**Gallus gallus LOC107057625 – Uncharacterized protein**

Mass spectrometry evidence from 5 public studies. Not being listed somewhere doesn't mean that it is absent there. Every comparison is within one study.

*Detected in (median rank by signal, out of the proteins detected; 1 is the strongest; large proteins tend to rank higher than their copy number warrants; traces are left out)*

* bursa of Fabricius (Gallus gallus with Reticuloendotheliosis virus) — #1400 of 5600 (1 study)
* midbrain — #2800 of 5800 (1 study)
* chondrogenic micromass culture — #3000 of 5900 (1 study)

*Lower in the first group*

* chondrogenic micromass cultures from chicken embryonic limb bud chondroprogenitor cells; day 15 vs day 1 of chondrogenic culture: 1.8-fold (n=3)

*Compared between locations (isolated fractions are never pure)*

* Gallus gallus embryo cells; migrasomes (collagen) vs cell body: 2.1-fold lower (n=3)
* Gallus gallus embryo cells; migrasomes (trypsin) vs cell body: 1.8-fold lower (n=2)

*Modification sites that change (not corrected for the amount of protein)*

* S120 phosphorylation (A0A3Q2UBX8): chicken embryos (blastoderm); cold storage at 16 °C for 1 day vs fresh: 1.7-fold higher (n=3)
* S293+S295 phosphorylation (A0A3Q2UBX8): chicken embryos (blastoderm); diapause (cold storage at 16 °C for about a week) vs fresh: 1.6-fold lower (n=3)
* S293+S295 phosphorylation (A0A3Q2UBX8): chicken embryos (blastoderm); 4 h incubation at 37.8 °C vs diapause: 1.9-fold higher (n=3)